Homo sapiens DPYS, Dihydropyrimidinase

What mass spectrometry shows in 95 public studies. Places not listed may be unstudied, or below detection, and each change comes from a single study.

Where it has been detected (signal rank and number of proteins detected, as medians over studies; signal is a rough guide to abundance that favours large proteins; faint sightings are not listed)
kidney tubules	no. 11 of 5000 (1 study)
kidney tubulointerstitium	no. 180 of 6800 (1 study)
liver	no. 220 of 4700 (20 studies, middle half 190 to 280)
primary hepatocytes	no. 240 of 4900 (3 studies, 120 to 240)
parietal cortex	no. 210 of 3700 (1 study)
kidney cortex	no. 280 of 4600 (2 studies, 260 to 310)
medulla oblongata	no. 240 of 2900 (1 study)
hepatocytes	no. 260 of 3500 (7 studies, 210 to 660)
liver perfusate	no. 59 of 170 (1 study)
temporal lobe	no. 330 of 3800 (1 study)
kidney	no. 310 of 2700 (10 studies, middle half 240 to 360)
occipital cortex	no. 370 of 3800 (1 study)
seminal vesicle	no. 260 of 1800 (1 study)
metastatic pancreatic ductal adenocarcinoma tumor	no. 600 of 7000 (1 study)
tubulointerstitium	no. 260 of 1300 (1 study)
anus	no. 380 of 2600 (1 study)
hepatocyte spheroids	no. 480 of 3200 (3 studies, 390 to 570)
KCNR cells	no. 820 of 8700 (1 study)
liver spheroids	no. 550 of 3700 (2 studies, 430 to 660)
Mast97 cells	no. 880 of 8700 (1 study)
bile	no. 440 of 2000 (2 studies, 420 to 450)
MAST109 cells	no. 990 of 8700 (1 study)
appendix	no. 500 of 2000 (1 study)
glomeruli	no. 680 of 3400 (2 studies, 320 to 1000)
pancreatic β-like cell spheroids	no. 570 of 2400 (1 study)
tonsil	no. 590 of 2200 (1 study)
olfactory mucosa	no. 740 of 3300 (1 study)
prostate	no. 650 of 2500 (1 study)
thyroid	no. 800 of 2200 (1 study)
placenta	no. 930 of 2500 (1 study)
liver microtissues	no. 670 of 1300 (1 study)
diffuse intrinsic pontine glioma cells	no. 1100 of 2600 (1 study)
urine	no. 1200 of 2200 (3 studies, 1100 to 1400)
gingival fibroblasts (Homo sapiens with Human alphaherpesvirus 1)	no. 1900 of 5200 (1 study)
heart	no. 1200 of 2000 (1 study)
endometrium	no. 1900 of 4000 (1 study)
adrenal gland	no. 1900 of 3600 (1 study)
HepaRG cells	no. 1700 of 2400 (1 study)
liver metastasis	no. 2800 of 7000 (1 study)
cardiac organoids	no. 2500 of 5100 (2 studies, 1600 to 3400)
colon goblet cells	no. 2900 of 6800 (1 study)
cerebral cortex	no. 2800 of 6100 (2 studies, 1800 to 3800)
medulloblastoma	no. 4200 of 8200 (1 study)
induced neurons	no. 3700 of 6400 (3 studies, 140 to 3900)
lung adenocarcinoma cells	no. 3900 of 7100 (2 studies, 3700 to 4200)
medulloblastoma tumor	no. 4200 of 8300 (1 study)
2-cell embryo	no. 3700 of 6100 (1 study)
prefrontal cortex	no. 5600 of 8500 (1 study)

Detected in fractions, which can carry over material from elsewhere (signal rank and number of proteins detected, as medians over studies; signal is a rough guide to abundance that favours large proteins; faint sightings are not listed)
primary hepatocytes, culture medium	no. 110 of 870 (1 study)
spinal microtissues, culture medium	no. 140 of 830 (1 study)
fibroblasts, culture medium	no. 110 of 400 (1 study)
liver, S9 fraction	no. 170 of 850 (1 study)
liver, RIPA-soluble fraction	no. 300 of 2200 (1 study)
liver, low-speed pellet	no. 390 of 3600 (1 study)
liver, RIPA-insoluble fraction	no. 270 of 1600 (1 study)
liver, microsomes	no. 450 of 3800 (1 study)
angular gyrus, sarkosyl-insoluble fraction	no. 530 of 4000 (1 study)
colorectal cancer organoids, culture medium	no. 800 of 3700 (1 study)

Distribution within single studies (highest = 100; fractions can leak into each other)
hepatocytes 100, Kupffer cells 4

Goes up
120 days of differentiation vs undifferentiated stem cells, in human neocortex-derived neuroepithelial stem cell cultures: 3.5× (n=2)
day 8 vs day 0 of neuronal differentiation, in H9 human embryonic stem cells differentiating into induced neurons by NGN2 induction: 3.1× (n=2)
day 10 vs day 0 of neuronal differentiation, in H9 human embryonic stem cells differentiating into induced neurons by NGN2 induction: 3.5× (n=2)
day 12 vs day 0 of neuronal differentiation, in H9 human embryonic stem cells differentiating into induced neurons by NGN2 induction: 3.5× (n=2)
ATG12 knockout vs wild type, in day-12 induced neurons derived from human H9 embryonic stem cells: 1.9× (n=3)
9 days of differentiation vs undifferentiated iPSCs, in human iPSC-derived NGN2-induced glial-free excitatory neurons (igNeurons) differentiated from iPSCs: 1.8× (n=3)
day 40 neurons vs undifferentiated iPSCs, in human iPSC-derived NGN2-induced glial-free excitatory neurons (igNeurons) differentiated from iPSCs: 2.7× (n=3)
day 7 of neuronal differentiation vs undifferentiated iPSCs, in human KOLF2.1J iPSCs differentiated into neurons in culture: 28× (n=5)
day 10 of neuronal differentiation vs undifferentiated iPSCs, in human KOLF2.1J iPSCs differentiated into neurons in culture: 51× (n=5)
day 14 of neuronal differentiation vs undifferentiated iPSCs, in human KOLF2.1J iPSCs differentiated into neurons in culture: 68× (n=5)
day 21 of neuronal differentiation vs undifferentiated iPSCs, in human KOLF2.1J iPSCs differentiated into neurons in culture: 82× (n=5)
day 28 of neuronal differentiation vs undifferentiated iPSCs, in human KOLF2.1J iPSCs differentiated into neurons in culture: 99× (n=5)
day 11 of differentiation vs day 0 iPSCs, in human Ff-I01 iPSCs differentiated into hepatocyte-like cells in 2D culture: 2.8× (n=3)
day 13 of differentiation vs day 0 iPSCs, in human Ff-I01 iPSCs differentiated into hepatocyte-like cells in 2D culture: 6× (n=3)
day 17 of differentiation vs day 0 iPSCs, in human Ff-I01 iPSCs differentiated into hepatocyte-like cells in 2D culture: 11× (n=2)
day 21 of differentiation vs day 0 iPSCs, in human Ff-I01 iPSCs differentiated into hepatocyte-like cells in 2D culture: 19× (n=3)
day 18 vs day 14 of differentiation, in iPSC-derived human kidney organoids, cellular fraction: quantified only in day 18 (n=3)
hepatocellular carcinoma vs intrahepatic cholangiocarcinoma on normal liver, in fresh-frozen tumour tissue from patients with liver or bile duct cancers: 8× (n=6)
formalin-fixed paraffin-embedded vs fresh frozen preservation, in WHO grade I meningioma tumour tissue from patients: quantified only in FFPE (n=8)
day 8 vs day 0 of neuronal induction, 2D culture, in human ReNcell neural stem cells differentiated into neurons: 2.4× (n=2)
day 18 vs day 0 of neuronal induction, 2D culture, in human ReNcell neural stem cells differentiated into neurons: 3× (n=2)
day 18 vs day 0 of neuronal induction, 3D culture, in human ReNcell neural stem cells differentiated into neurons: 4.4× (n=2)
hypoxia vs normoxia, both at pH 7.4, in human SW1222 colorectal cancer cells: quantified only in hypoxia pH 7.4 (n=3)
acidic pH 6.4 vs pH 7.4, both in hypoxia, in human SW1222 colorectal cancer cells: 2.3× (n=3)

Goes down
30 days of differentiation vs undifferentiated stem cells, in human neocortex-derived neuroepithelial stem cell cultures: 2.2× (n=3)
60 days of differentiation vs undifferentiated stem cells, in human neocortex-derived neuroepithelial stem cell cultures: 3.6× (n=3)
90 days of differentiation vs undifferentiated stem cells, in human neocortex-derived neuroepithelial stem cell cultures: 17× (n=3)
HSV-1 infection 36 h vs 0 h, in human gingival fibroblasts cultured in vitro: 2.1× (n=3)
HSV-1 infection 48 h vs 0 h, in human gingival fibroblasts cultured in vitro: 2× (n=3)
HSV-1 infection 72 h vs 0 h, in human gingival fibroblasts cultured in vitro: 1.9× (n=3)
chronic heat stress 39 °C for 1 day vs 37 °C, wild type, in human HEK293T cells: 5.1× (n=3)
chronic heat stress 39 °C for 4 days vs 37 °C, wild type, in human HEK293T cells: 4.9× (n=3)
chronic heat stress 39 °C for 1 day vs 37 °C, Hsp90α knockout, in human HEK293T cells: 2.2× (n=3)
chronic heat stress 39 °C for 4 days vs 37 °C, Hsp90α knockout, in human HEK293T cells: 5.5× (n=3); this study has 2 more such comparisons
serum-free substitute vs fetal bovine serum at seeding, 1 week culture, in 3D spheroids of primary human hepatocytes: 1.6× (n=4)
day 2 vs day 0 of neuronal differentiation, in H9 human embryonic stem cells differentiating into induced neurons by NGN2 induction: 1.4× (n=2)
chromophobe renal cell carcinoma tumour vs adjacent healthy kidney tissue, in adjacent non-tumour kidney tissue from patients with chromophobe renal cell carcinoma: quantified only in healthy kidney (n=10)
hypoxia (1% O2, 48 h) vs normoxia at day 20, in iPSC-derived kidney organoids at day 20 of differentiation: 2× (n=4)
hepatocellular carcinoma tumor vs adjacent non-tumor tissue, in liver tissue from patients with hepatocellular carcinoma: 3.7× (n=124)
lymphocyte-rich hepatocellular carcinoma vs adjacent normal tissue, in formalin-fixed paraffin-embedded liver tissue from patients with hepatocellular carcinoma: 3.2× (n=13)
hepatocellular carcinoma tumor vs adjacent non-tumorous liver, in immune cell-depleted cell pellets (tumor, hepatocyte and stromal cells) from liver tissue of patients with hepatocellular carcinoma: 2.4× (n=29)
severe alcohol-related hepatitis vs healthy liver, in RIPA-soluble protein fraction of human liver tissue: 6.1× (n=11)
alcohol-related cirrhosis vs healthy liver, in RIPA-soluble protein fraction of human liver tissue: 2.1× (n=11)
severe alcohol-related hepatitis vs alcohol-related cirrhosis, in RIPA-soluble protein fraction of human liver tissue: 2.8× (n=12)
severe alcohol-related hepatitis vs healthy liver, in RIPA-insoluble protein fraction of human liver tissue: 7.5× (n=11)
severe alcohol-related hepatitis vs alcohol-related cirrhosis, in RIPA-insoluble protein fraction of human liver tissue: 2.6× (n=11)
palbociclib (7 days) vs DMSO, in serum-free culture medium of human MDA-MB-231 breast cancer cells: 1.5× (n=3)
48 h after enzymatic dissociation vs undissociated monolayer, in human induced pluripotent stem cell-derived retinal pigment epithelium monolayers: 1.5× (n=3)

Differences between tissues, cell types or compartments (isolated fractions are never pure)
hepatic stellate cells vs hepatocytes, in Homo sapiens: quantified only in Hepatocytes (n=3)
liver sinusoidal endothelial cells vs hepatocytes, in Homo sapiens: quantified only in Hepatocytes (n=3)
blood vessels vs alveoli, in laser-microdissected formalin-fixed paraffin-embedded lung sections from people with idiopathic pulmonary fibrosis: 14× higher (n=3)